# cevi16, Peroxidase in Solanum lycopersicum [A0A3Q7ER05]

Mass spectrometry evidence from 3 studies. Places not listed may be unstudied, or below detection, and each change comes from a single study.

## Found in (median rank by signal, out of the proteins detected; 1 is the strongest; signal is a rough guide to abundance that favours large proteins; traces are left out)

- leaf [rank 800 of 2100 (1 study)]

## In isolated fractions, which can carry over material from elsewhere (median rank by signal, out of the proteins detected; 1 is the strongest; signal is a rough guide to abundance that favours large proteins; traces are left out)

- leaf, apoplast [rank 53 of 520 (1 study)]
- phloem exudate [rank 100 of 1900 (1 study)]